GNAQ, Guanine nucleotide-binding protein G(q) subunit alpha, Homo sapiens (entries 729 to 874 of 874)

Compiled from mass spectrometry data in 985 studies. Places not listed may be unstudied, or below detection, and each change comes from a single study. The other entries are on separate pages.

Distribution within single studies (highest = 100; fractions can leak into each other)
• NCI-H1975 cells culture medium 100, NCI-H1437 cells culture medium 68, NCI-H23 cells culture medium 34
• SK-OV-3 cells 100, JHOC-5 cells 77, IGROV1 cells 68, NIH:OVCAR-3 cells 61, down to CaOV3 cells 31
• MOLM-16 cells 100, NOMO-1 cells 36, K562 cells 29
• fractions of HEK293T cells: SEC61b-positive ER membrane vesicles 100, microsomes 96, whole 55

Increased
• human 1BR3-hTERT immortalized fibroblasts; 6 Gy irradiation (48 h) vs untreated, in PBRM1 knockout cells: 1.3-fold (n=2)
• human ASC/TERT1 adipose-derived mesenchymal stem cells carrying an empty vector; osteogenic induction for 14 days vs growth medium (day 0), mock control cells: 1.7-fold (n=3)
• human cerebral organoids derived from stem cells; day 25 vs day 0 of differentiation: 1.4-fold (n=4)
• human cerebral organoids derived from stem cells; day 43 vs day 0 of differentiation: 1.6-fold (n=4)
• human cerebral organoids derived from stem cells; day 70 vs day 0 of differentiation: 2.3-fold (n=4)
• human cerebral organoids derived from stem cells; day 120 vs day 0 of differentiation: 2.4-fold (n=4)
• primary human coronary artery endothelial cells cultured for 7 days; 1% O2 vs 20% O2 for 7 days: 1.6-fold (n=5)
• cortical neurons differentiated from human induced pluripotent stem cells vs neural progenitor cells differentiated from human induced pluripotent stem cells; neurons vs neural progenitor cells: 16-fold (n=6)
• 10-week cortical organoids differentiated from human induced pluripotent stem cells vs human induced pluripotent stem cells (UCLiOO017-A-1 line); cortical organoids (IDMA medium) vs undifferentiated iPSCs: 18-fold (n=3)
• 10-week cortical organoids differentiated from human induced pluripotent stem cells vs human induced pluripotent stem cells (UCLiOO017-A-1 line); cortical organoids (BrainPhys medium) vs undifferentiated iPSCs: 14-fold (n=3)
• cultured human cells; STM METTL3 inhibitor vs DMSO: 1.3-fold (n=4)
• human neural stem cells differentiated in culture for 14 days vs human neural stem cells in culture; 14 days of differentiation (PBS) vs undifferentiated: 4.7-fold (n=3)
• human neocortex-derived neuroepithelial stem cell cultures; 30 days of differentiation vs undifferentiated stem cells: 2.5-fold (n=3)
• human neocortex-derived neuroepithelial stem cell cultures; 60 days of differentiation vs undifferentiated stem cells: 4-fold (n=3)
• human neocortex-derived neuroepithelial stem cell cultures; 90 days of differentiation vs undifferentiated stem cells: 3-fold (n=3)
• human neocortex-derived neuroepithelial stem cell cultures; 120 days of differentiation vs undifferentiated stem cells: 4.2-fold (n=2)
• embryoid bodies differentiated from human HS980 embryonic stem cells vs human HS980 embryonic stem cells; embryoid body differentiation vs undifferentiated stem cells: 1.4-fold (n=3)
• esophageal biopsies from humans; Barrett's esophagus vs normal esophagus: 2.1-fold (n=5)
• human EW-7 Ewing sarcoma cells with doxycycline-inducible EWSR1-FLI1 shRNA; doxycycline-induced EWSR1-FLI1 knockdown vs untreated: 1.6-fold (n=3)
• human gingival fibroblasts cultured in vitro; HSV-1 infection 48 h vs 0 h: 1.5-fold (n=3)
• human GSC456 glioblastoma stem cells; YRDC knockdown vs control knockdown, both in high threonine medium: 1.4-fold (n=4)
• human HEK293 cells; MRPS27 knockout vs wild type: 1.8-fold (n=4)
• human HEK293 cells; MRPS31 knockout vs wild type: 1.7-fold (n=4)
• lysosomes purified from human HEK293T cells; LYSET knockout vs wild type: 3.7-fold (n=3)
• human imBMEP-A immortalized bone marrow erythroid progenitor cells; day 7 vs day 0 of differentiation: 2-fold (n=8)
• human IMR-32 neuroblastoma cells stably transduced with shRNA lentivirus; PHLDA1 silencing vs control shRNA: 2.2-fold (n=5)
• proliferative early-passage human IMR90 lung fibroblasts; serum starvation (0.01% FBS, 1 day) vs complete medium: 1.9-fold (n=3)
• human hiPSC-derived Ngn2-induced neurons vs human hiPSCs; Ngn2-induced neurons (18 days) vs hiPSCs: 6.4-fold (n=2)
• H9 human embryonic stem cells differentiating into induced neurons by NGN2 induction; day 8 vs day 0 of neuronal differentiation: 1.4-fold (n=2)
• H9 human embryonic stem cells differentiating into induced neurons by NGN2 induction; day 10 vs day 0 of neuronal differentiation: 1.6-fold (n=2)
• H9 human embryonic stem cells differentiating into induced neurons by NGN2 induction; day 12 vs day 0 of neuronal differentiation: 2-fold (n=2)
• human iPSC-derived NGN2-induced glial-free excitatory neurons (igNeurons) differentiated from iPSCs; 9 days of differentiation vs undifferentiated iPSCs: 4.1-fold (n=3)
• human iPSC-derived NGN2-induced glial-free excitatory neurons (igNeurons) differentiated from iPSCs; day 15 vs day 9 of differentiation: 1.8-fold (n=3)
• human iPSC-derived NGN2-induced glial-free excitatory neurons (igNeurons) differentiated from iPSCs; day 40 neurons vs undifferentiated iPSCs: 12-fold (n=3)
• human iPSC-derived cells carrying doxycycline-inducible NGN2, cultured feeder-free; day 7 of neuronal induction vs undifferentiated iPSCs: 3.7-fold (n=3)
• human iPSC-derived cells carrying doxycycline-inducible NGN2, cultured feeder-free; day 14 of neuronal induction vs undifferentiated iPSCs: 4.8-fold (n=3)
• decellularized extracellular matrix deposited by iPSC-derived cardiac fibroblasts; pro-fibrotic conditions (no bFGF, higher seeding density) vs control (bFGF): 1.8-fold (n=3)
• human iPSC-derived cardiomyocytes; day 60 vs day 5 of maturation, cTnC D65A mutant: 2.6-fold (n=3)
• human induced pluripotent stem cells differentiated into keratinocytes in culture; day 17 of differentiation vs day 0: 1.8-fold (n=5)
• human KOLF2.1J iPSCs differentiated into neurons in culture; day 7 of neuronal differentiation vs undifferentiated iPSCs: 3.1-fold (n=5)
• human KOLF2.1J iPSCs differentiated into neurons in culture; day 10 of neuronal differentiation vs undifferentiated iPSCs: 4-fold (n=5)
• human KOLF2.1J iPSCs differentiated into neurons in culture; day 14 of neuronal differentiation vs undifferentiated iPSCs: 5.5-fold (n=5)
• human KOLF2.1J iPSCs differentiated into neurons in culture; day 21 of neuronal differentiation vs undifferentiated iPSCs: 7.2-fold (n=5)
• human KOLF2.1J iPSCs differentiated into neurons in culture; day 28 of neuronal differentiation vs undifferentiated iPSCs: 8.9-fold (n=5)
• human NGN3-inducible iPSC-derived neurons (NGN3m line) differentiated in culture; day 5 vs day 3 of doxycycline-induced NGN3 differentiation: quantified only in Day 5 (n=3)
• human Ff-I01 iPSCs differentiated into hepatocyte-like cells in 2D culture; day 7 of differentiation vs day 0 iPSCs: 1.6-fold (n=3)
• human Ff-I01 iPSCs differentiated into hepatocyte-like cells in 2D culture; day 9 of differentiation vs day 0 iPSCs: 1.7-fold (n=3)
• human Ff-I01 iPSCs differentiated into hepatocyte-like cells in 2D culture; day 11 of differentiation vs day 0 iPSCs: 1.7-fold (n=3)
• human Ff-I01 iPSCs differentiated into hepatocyte-like cells in 2D culture; day 13 of differentiation vs day 0 iPSCs: 2.2-fold (n=3)
• human Ff-I01 iPSCs differentiated into hepatocyte-like cells in 2D culture; day 17 of differentiation vs day 0 iPSCs: 2.4-fold (n=2)
• human LUHMES cells differentiated towards neurons in culture; day 15 of differentiation vs day 0, wild type: 9-fold (n=3)
• IL-2 expanded human MAIT cells isolated from blood and cultured; stimulation (anti-CD3/CD28, IL-12, IL-18, 18 h) vs IL-2 only: 1.6-fold (n=4)
• human MDA-MB-231 triple-negative breast cancer cells; cisplatin-resistant vs cisplatin-sensitive: 1.5-fold (n=3)
• human MDA-MB-231 breast cancer cells; palbociclib (7 days) vs DMSO, in serum-containing medium: 1.6-fold (n=2)
• human MDA-MB-231 breast cancer cells; palbociclib (7 days) vs DMSO, serum-free medium for the last 24 h: 1.3-fold (n=3)
• human OCI-Ly18 diffuse large B cell lymphoma cells; EZH2 inhibitor vs DMSO: 2.2-fold (n=4)
• human OCI-Ly18 diffuse large B cell lymphoma cells; DOT1L inhibitor plus EZH2 inhibitor vs DMSO: 1.8-fold (n=4)
• human PANC-1 pancreatic cancer cells; RMC-7977 (168 h) vs DMSO: 1.7-fold (n=3)
• formalin-fixed paraffin-embedded pancreas tissue from people; acinar cell carcinoma vs normal: 1.8-fold (n=9)
• formalin-fixed paraffin-embedded pancreas tissue from people; pancreatoblastoma vs normal: 1.5-fold (n=9)
• formalin-fixed paraffin-embedded pancreas tissue from people; pancreatic ductal adenocarcinoma vs normal: 2-fold (n=9)
• human ReNcell neural stem cells differentiated into neurons; day 8 vs day 0 of neuronal induction, 2D culture: 1.9-fold (n=2)
• human ReNcell neural stem cells differentiated into neurons; day 18 vs day 0 of neuronal induction, 2D culture: 1.7-fold (n=2)
• human ReNcell neural stem cells differentiated into neurons; day 3 vs day 0 of neuronal induction, 3D culture: 1.4-fold (n=2)
• human ReNcell neural stem cells differentiated into neurons; day 8 vs day 0 of neuronal induction, 3D culture: 1.7-fold (n=2)
• human ReNcell neural stem cells differentiated into neurons; day 18 vs day 0 of neuronal induction, 3D culture: 1.7-fold (n=2)
• human SEM B-cell acute lymphoblastic leukemia cells carrying an auxin-inducible degron on CTCF; CTCF degradation by IAA (48 h) vs untreated: 1.4-fold (n=3)
• in vitro differentiated human SGBS adipocytes; 10 µM TBBPA vs DMSO (8 days): 1.6-fold (n=4)
• human SH-SY5Y neuroblastoma cells; retinoic acid (7 days) vs vehicle: 2.3-fold (n=3)
• human SH-SY5Y neuroblastoma cells; retinoic acid in 10% FBS for 6 days vs undifferentiated: 2.1-fold (n=3)
• human SH-SY5Y neuroblastoma cells; retinoic acid in 3% FBS for 6 days vs undifferentiated: 1.9-fold (n=3)
• skin tape strips from adults with moderate-to-severe atopic dermatitis, abrocitinib arm; abrocitinib 4 weeks vs before treatment, lesional skin: 1.7-fold (n=11)
• sonicate fluid from arthroplasty components removed at revision surgery from people; periprosthetic joint infection vs non-infectious arthroplasty failure: 1.6-fold (n=24)
• human SW1222 colorectal cancer cells; acidic pH 6.4 vs pH 7.4, both in hypoxia: 1.6-fold (n=3)
• intact dorsal forebrain-enriched telencephalic organoids grown from human H9 embryonic stem cells; day 90 vs day 60: 1.7-fold (n=3)
• PMA-differentiated human THP-1 macrophages; MVA infection (12 h) vs mock-infected (12 h): 1.7-fold (n=2)
• PMA-differentiated human THP-1 macrophages; MVA infection with cytosine arabinoside (12 h) vs mock-infected (12 h): 1.6-fold (n=2)
• human WaGa Merkel cell carcinoma cells; TA shRNA knockdown vs wild type (10 days): 1.6-fold (n=3)

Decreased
• human 22Rv1 prostate cancer cells vs human RWPE-1 benign prostate epithelial cells; 22Rv1 prostate cancer cells vs benign RWPE-1 cells, both in MEM: 1.8-fold (n=3)
• human A375 melanoma cells; CR-1-31-B (10 nM, 36 h) vs DMSO: 1.5-fold (n=4)
• BRAF-inhibitor-resistant human A375R melanoma cells selected with PLX4032; CR-1-31-B (10 nM, 36 h) vs DMSO: 1.6-fold (n=4)
• adrenal gland tissue from children; adrenocortical tumour vs normal adrenal tissue: 1.7-fold (n=32)
• high-abundance-protein-depleted serum from adult humans; COVID-19 patients vs healthy controls: 1.4-fold (n=7)
• surgically resected breast tissue from patients with triple-negative breast cancer; triple-negative breast tumor vs matched adjacent non-tumor tissue: 1.7-fold (n=9)
• extracellular vesicles isolated from the interstitium of human colon tissue; colon tumour vs non-tumour mucosa: 1.6-fold (n=10)
• formalin-fixed paraffin-embedded tissue from colorectal cancer patients; primary colorectal cancer tumour vs normal colon tissue: 1.7-fold (n=16)
• colon tissue from colorectal cancer patients; colorectal cancer tumor vs adjacent normal tissue: 1.5-fold (n=45)
• colorectal adenocarcinoma tissue of colorectal cancer patients vs colonic mucosa of colorectal cancer patients; colorectal adenocarcinoma vs matched benign colonic mucosa: 1.7-fold (n=15)
• laser-microdissected epithelial cells from human fallopian tube lesions and high-grade serous carcinoma; STIL vs FOXJ1-negative epithelium: 1.5-fold (n=8)
• laser-microdissected epithelial cells from human fallopian tube lesions and high-grade serous carcinoma; invasive carcinoma vs FOXJ1-negative epithelium: 1.6-fold (n=6)
• human HFF-1 foreskin fibroblasts; HCMV infection (72 h) vs mock, in wild-type cells: 2-fold (n=4)
• human HT-1080 cells; PSTK knockout vs wild type: 1.6-fold (n=5)
• human induced pluripotent stem cells 201B7 vs human dermal fibroblasts HDF1388 in culture; iPSC 201B7 vs parental dermal fibroblasts: 3.2-fold (n=3)
• infrarenal abdominal aorta tissue from human adults; aneurysm tissue without thrombus vs control aorta: 3.2-fold (n=5)
• small extracellular vesicles from the supernatant of human iPSC-derived astrocytes; JC polyomavirus infection (day 21) vs mock infection: 1.7-fold (n=4)
• small extracellular vesicles from the supernatant of human iPSC-derived astrocytes; JC polyomavirus infection (day 28) vs mock infection: 2-fold (n=4)
• human induced pluripotent stem cells differentiated into keratinocytes in culture; passage 0 vs day 17 of differentiation: 1.6-fold (n=5)
• macrophages differentiated from human induced pluripotent stem cells; IFNγ plus LPS vs IL-4 (48 h): 1.8-fold (n=3)
• human K029A melanoma cells; chronic BRAF-inhibitor resistant vs parental, both DMSO-treated: 1.4-fold (n=3)
• lysosomes isolated by Lyso-IP from human K562 CRISPRi cells (total lysosomal extract); ATP6V1E1 knockdown vs non-targeting control: 1.3-fold (n=3)
• human LNCaP prostate cancer cells vs human RWPE-1 benign prostate epithelial cells; LNCaP prostate cancer cells vs benign RWPE-1 cells, both in MEM: quantified only in RWPE-1 MEM (n=3)
• lung tissue of non-small cell lung cancer patients; lung tumor vs normal tumor-adjacent tissue: 2.5-fold (n=25)
• human MCF-7 breast cancer cells; FGF2 (24 h) vs control: 1.8-fold (n=3)
• human MCF-7 breast cancer cells; FGF4 (24 h) vs control: 1.6-fold (n=3)
• in vitro polarized macrophages derived from blood monocytes of healthy donors; M1 polarization (LPS + IFN-gamma) vs M2 polarization (IL-4 + IL-13): 1.8-fold (n=3)
• primary human myotubes differentiated in culture from skeletal muscle myoblasts in serum-free medium; IGF1 supplementation vs none, day 3 of differentiation: 1.5-fold (n=4)
• primary human myotubes differentiated in culture from skeletal muscle myoblasts in serum-free medium; IGF1 supplementation vs none, day 5 of differentiation: 1.6-fold (n=4)
• primary human myotubes differentiated in culture from skeletal muscle myoblasts in serum-free medium; IGF1 supplementation vs none, day 10 of differentiation: 1.6-fold (n=4)
• human PaTu-8902 pancreatic cancer cells; 5 uM brequinar (7 days) vs DMSO: 1.4-fold (n=3)
• human PC3 prostate cancer cells vs human RWPE-1 benign prostate epithelial cells; PC3 prostate cancer cells vs benign RWPE-1 cells, both in MEM: quantified only in RWPE-1 MEM (n=3)
• human RD embryonal rhabdomyosarcoma cells; STAU1 knockdown vs control: 1.9-fold (n=3)
• human SUM159 breast cancer cells; MZ1-resistant vs parental: 1.6-fold (n=4)

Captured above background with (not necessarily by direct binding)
• anti-FLAG Virotrap particle pull-downs from human HEK293T cells; mature ISG15 bait vs eDHFR bait, both with interferon-α for 24 h: quantified only in ISG15 + IFN (n=4)
• acyl-biotin exchange pull-downs from human HEK293T cells; with hydroxylamine vs without hydroxylamine: quantified only in with hydroxylamine (n=2)
• click chemistry streptavidin pull-downs (hydroxylamine eluted) from human HEK293T cells; alk-16 labelling vs DMSO, both hydroxylamine eluted: quantified only in alk-16 (n=3)

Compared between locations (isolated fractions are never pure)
• Homo sapiens; embryonal carcinoma cells vs foreskin fibroblasts: 3.5-fold lower (n=3)
• Homo sapiens extracellular vesicles; adipocyte-fraction EVs vs stromal vascular fraction EVs: 2.4-fold higher (n=11)
• Homo sapiens cardiac progenitor cells extracellular vesicles; P1 subpopulation vs unfractionated bulk sEVs: 3-fold higher (n=4)
• small extracellular vesicles from human cardiac progenitor cell cultures, SEC-separated; P1 vs P2 subpopulation: 3.6-fold higher (n=4)
• Homo sapiens CD4+ T cells; membrane/organelle fraction vs cytosol, resting cells: 3-fold higher (n=3)
• conditioned medium of human DiFi colorectal cancer cells grown in a 3D hollow-fiber bioreactor; heavy EVs vs small EVs: 7.9-fold lower (n=4)
• conditioned medium of human DiFi colorectal cancer cells grown in a 3D hollow-fiber bioreactor; non-vesicular fraction vs small EVs: quantified only in Small EVs (n=4)
• Homo sapiens; embryonic stem cells vs foreskin fibroblasts: 2.2-fold lower (n=3)
• laser-capture microdissected formalin-fixed lung tissue from humans; epithelium overlying fibroblastic foci vs IPF alveoli: 1.7-fold lower (n=11)
• Homo sapiens; fibroblasts vs iPSCs: 1.6-fold higher (n=3)
• Homo sapiens; foreskin fibroblasts vs H9 embryonic stem cells: 1.4-fold higher (n=3)
• Homo sapiens foreskin fibroblasts; nuclear vs cytoplasmic fraction, mock-infected: 3.3-fold higher (n=3)
• Homo sapiens HBMEC/ciB cells; plasma membrane vs crude membrane in HBMEC/ciB cells: 1.9-fold higher (n=3)
• Homo sapiens hCMEC/D3 cells; plasma membrane vs crude membrane in hCMEC/D3 cells: 1.9-fold higher (n=3)
• human HEK293T cells expressing cleavable epitope-tagged SEC61b; microsomes vs cell lysate: 1.7-fold higher (n=3)
• Homo sapiens; hepatic stellate cells vs hepatocytes: 3.3-fold higher (n=3)
• extracellular vesicles from conditioned medium of human Jurkat cells; 30,000 g pellet vs 10,000 g pellet: 1.7-fold higher (n=3)
• extracellular vesicles from conditioned medium of human Jurkat cells; 100,000 g pellet vs 10,000 g pellet: 2.4-fold higher (n=3)
• extracellular vesicles from human MDA-MB-231 breast cancer cells; MoVes vs small EVs: 1.7-fold higher (n=3)
• Homo sapiens; hSYN1::dTomato+ neurons vs SOX2::EGFP+ progenitors at day 40: 1.4-fold higher (n=3)
• Homo sapiens; stroma vs tumor epithelium: 1.8-fold higher (n=15)
• Homo sapiens; SCC-25 cells vs HSC-6 cells: 1.5-fold higher (n=3)
• human SW480 colorectal cancer cells; small extracellular vesicles vs cell lysate: 32-fold higher (n=3)
• human SW480 colorectal cancer cells; large extracellular vesicles vs cell lysate: 28-fold higher (n=3)
• human SW480 colorectal cancer cells; small membrane-bound remnants vs cell lysate: 13-fold higher (n=3)
• Homo sapiens white matter; purified myelin vs white matter homogenate: 1.8-fold higher (n=2)
• laser-microdissected formalin-fixed post-mortem human brain tissue; white matter vs cortex in control brain: 2-fold higher (n=3)